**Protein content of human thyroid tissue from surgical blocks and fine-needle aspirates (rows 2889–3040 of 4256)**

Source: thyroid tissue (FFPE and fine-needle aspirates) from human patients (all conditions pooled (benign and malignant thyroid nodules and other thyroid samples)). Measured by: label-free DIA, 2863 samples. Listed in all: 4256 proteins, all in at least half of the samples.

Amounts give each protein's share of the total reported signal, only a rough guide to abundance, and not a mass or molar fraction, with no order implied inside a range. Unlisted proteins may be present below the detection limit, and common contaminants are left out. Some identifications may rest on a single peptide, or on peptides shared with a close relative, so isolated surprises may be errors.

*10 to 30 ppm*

| gene name | description |
| --- | --- |
| ABCC1 | Multidrug resistance-associated protein 1 |
| ABI2 | Abl interactor 2 |
| ACADL | Long-chain specific acyl-CoA dehydrogenase, mitochondrial |
| ACSF3 | Malonate--CoA ligase ACSF3, mitochondrial |
| ACYP1 | Acylphosphatase-1 |
| ADGRE5 | Adhesion G protein-coupled receptor E5 |
| AGTRAP | Type-1 angiotensin II receptor-associated protein |
| ALDH1L2 | Mitochondrial 10-formyltetrahydrofolate dehydrogenase |
| AQP1 | Aquaporin-1 |
| AQR | RNA helicase aquarius |
| ARFGAP3 | ADP-ribosylation factor GTPase-activating protein 3 |
| ARHGEF12 | Rho guanine nucleotide exchange factor 12 |
| ARID1A | AT-rich interactive domain-containing protein 1A |
| ARL6IP6 | ADP-ribosylation factor-like protein 6-interacting protein 6 |
| ARMC8 | Armadillo repeat-containing protein 8 |
| ARPP19 | cAMP-regulated phosphoprotein 19 |
| ATG3 | Ubiquitin-like-conjugating enzyme ATG3 |
| ATP6V1C1 | V-type proton ATPase subunit C 1 |
| BLOC1S1 | Biogenesis of lysosome-related organelles complex 1 subunit 1 |
| BPNT2 | Golgi-resident adenosine 3',5'-bisphosphate 3'-phosphatase |
| C2 | Complement C2 |
| CA3 | Carbonic anhydrase 3 |
| CCDC93 | Coiled-coil domain-containing protein 93 |
| CDK4 | Cyclin-dependent kinase 4 |
| CERT1 | Ceramide transfer protein |
| CGNL1 | Cingulin-like protein 1 |
| CIAO2B | Cytosolic iron-sulfur assembly component 2B |
| CNOT2 | CCR4-NOT transcription complex subunit 2 |
| COQ9 | Ubiquinone biosynthesis protein COQ9, mitochondrial |
| CPA3 | Mast cell carboxypeptidase A |
| CSRP2 | Cysteine and glycine-rich protein 2 |
| CST6 | Cystatin-M |
| DERPC | Decreased expression in renal and prostate cancer protein |
| DHCR7 | 7-dehydrocholesterol reductase |
| DOCK10 | Dedicator of cytokinesis protein 10 |
| EBNA1BP2 | Probable rRNA-processing protein EBP2 |
| EGFR | Epidermal growth factor receptor |
| EHD3 | EH domain-containing protein 3 |
| EIF1AX | Eukaryotic translation initiation factor 1A, X-chromosomal |
| EIF2A | Eukaryotic translation initiation factor 2A |
| EIF5B | Eukaryotic translation initiation factor 5B |
| ENAH | Protein enabled homolog |
| ENG | Endoglin |
| EPPK1 | Epiplakin |
| EXOSC6 | Exosome complex component MTR3 |
| FBXL8 | F-box/LRR-repeat protein 8 |
| FBXO22 | F-box only protein 22 |
| FGL2 | Fibroleukin |
| FHL3 | Four and a half LIM domains protein 3 |
| FUCA2 | Plasma alpha-L-fucosidase |
| GET4 | Golgi to ER traffic protein 4 homolog |
| GMPR2 | GMP reductase 2 |
| GNG10 | Guanine nucleotide-binding protein G(I)/G(S)/G(O) subunit gamma-10 |
| GOLGA3 | Golgin subfamily A member 3 |
| GOLM1 | Golgi membrane protein 1 |
| GOPC | Golgi-associated PDZ and coiled-coil motif-containing protein |
| GTF2A1 | Transcription initiation factor IIA subunit 1 |
| GTF2F1 | General transcription factor IIF subunit 1 |
| GTF2F2 | General transcription factor IIF subunit 2 |
| GTF3C1 | General transcription factor 3C polypeptide 1 |
| GYS1 | Glycogen [starch] synthase, muscle |
| HMOX1 | Heme oxygenase 1 |
| IMP3 | U3 small nucleolar ribonucleoprotein protein IMP3 |
| IPO4 | Importin-4 |
| ITPA | Inosine triphosphate pyrophosphatase |
| ITSN2 | Intersectin-2 |
| KLKB1 | Plasma kallikrein |
| LAMA2 | Laminin subunit alpha-2 |
| LANCL2 | LanC-like protein 2 |
| LARP7 | La-related protein 7 |
| LMF2 | Lipase maturation factor 2 |
| LNPEP | Leucyl-cystinyl aminopeptidase |
| LSP1 | Lymphocyte-specific protein 1 |
| LZTFL1 | Leucine zipper transcription factor-like protein 1 |
| MAIP1 | m-AAA protease-interacting protein 1, mitochondrial |
| MANBA | Beta-mannosidase |
| MAPKAPK2 | MAP kinase-activated protein kinase 2 |
| MECR | Enoyl-[acyl-carrier-protein] reductase, mitochondrial |
| MOCS2 | Molybdopterin synthase sulfur carrier subunit |
| MPI | Mannose-6-phosphate isomerase |
| MRC1 | Macrophage mannose receptor 1 |
| MRPL3 | Large ribosomal subunit protein uL3m |
| MRPL37 | Large ribosomal subunit protein mL37 |
| MRPL43 | Large ribosomal subunit protein mL43 |
| MYO5A | Unconventional myosin-Va |
| NBN | Nibrin |
| NCK1 | SH2/SH3 adapter protein NCK1 |
| NIBAN1 | Protein Niban 1 |
| NPEPL1 | Probable aminopeptidase NPEPL1 |
| NUBP1 | Cytosolic Fe-S cluster assembly factor NUBP1 |
| NXN | Nucleoredoxin |
| P3H1 | Prolyl 3-hydroxylase 1 |
| PARP4 | Protein mono-ADP-ribosyltransferase PARP4 |
| PCIF1 | mRNA (2'-O-methyladenosine-N(6)-)-methyltransferase |
| PDE6D | Retinal rod rhodopsin-sensitive cGMP 3',5'-cyclic phosphodiesterase subunit delta |
| PES1 | Pescadillo homolog |
| PLRG1 | Pleiotropic regulator 1 |
| PLSCR3 | Phospholipid scramblase 3 |
| PNPLA8 | Calcium-independent phospholipase A2-gamma |
| PPID | Peptidyl-prolyl cis-trans isomerase D |
| PRP4K | Serine/threonine-protein kinase PRP4 homolog |
| PTGDS | Prostaglandin-H2 D-isomerase |
| PTPRG | Receptor-type tyrosine-protein phosphatase gamma |
| PTPRM | Receptor-type tyrosine-protein phosphatase mu |
| PUS1 | Pseudouridylate synthase 1 homolog |
| RAB43 | Ras-related protein Rab-43 |
| RABEP2 | Rab GTPase-binding effector protein 2 |
| RAI14 | Ankycorbin |
| RHOC | Rho-related GTP-binding protein RhoC |
| RIGI | Antiviral innate immune response receptor RIG-I |
| RPL36AL | Ribosomal protein eL42-like |
| SCAMP1 | Secretory carrier-associated membrane protein 1 |
| SDCBP | Syntenin-1 |
| SELENOF | Selenoprotein F |
| SERPINA6 | Corticosteroid-binding globulin |
| SGCD | Delta-sarcoglycan |
| SIRT2 | NAD-dependent protein deacetylase sirtuin-2 |
| SKIC3 | Superkiller complex protein 3 |
| SLC25A10 | Mitochondrial dicarboxylate carrier |
| SMAP1 | Stromal membrane-associated protein 1 |
| SMAP2 | Stromal membrane-associated protein 2 |
| SMARCA4 | SWI/SNF-related matrix-associated actin-dependent regulator of chromatin subfamily A member 4 |
| SMARCD2 | SWI/SNF-related matrix-associated actin-dependent regulator of chromatin subfamily D member 2 |
| SNX4 | Sorting nexin-4 |
| SORBS1 | Sorbin and SH3 domain-containing protein 1 |
| SRPX2 | Sushi repeat-containing protein SRPX2 |
| STAG2 | Cohesin subunit SA-2 |
| STAT2 | Signal transducer and activator of transcription 2 |
| STK4 | Serine/threonine-protein kinase 4 |
| SYNPO2 | Synaptopodin-2 |
| TBC1D4 | TBC1 domain family member 4 |
| TBCC | Tubulin-specific chaperone C |
| TBCD | Tubulin-specific chaperone D |
| TMEM263 | Transmembrane protein 263 |
| TOR1AIP2 | Torsin-1A-interacting protein 2 |
| TP53RK | EKC/KEOPS complex subunit TP53RK |
| TPBG | Trophoblast glycoprotein |
| TRIM47 | E3 ubiquitin-protein ligase TRIM47 |
| TRIM56 | E3 ubiquitin-protein ligase TRIM56 |
| UAP1 | UDP-N-acetylhexosamine pyrophosphorylase |
| UBAP2L | Ubiquitin-associated protein 2-like |
| UBE3A | Ubiquitin-protein ligase E3A |
| UBE4A | Ubiquitin conjugation factor E4 A |
| UBFD1 | Ubiquitin domain-containing protein UBFD1 |
| USP10 | Ubiquitin carboxyl-terminal hydrolase 10 |
| VPS45 | Vacuolar protein sorting-associated protein 45 |
| VPS51 | Vacuolar protein sorting-associated protein 51 homolog |
| WASHC4 | WASH complex subunit 4 |
| WASL | Actin nucleation-promoting factor WASL |
| XPC | DNA repair protein complementing XP-C cells |
| ZNF326 | DBIRD complex subunit ZNF326 |
| ZNF512 | Zinc finger protein 512 |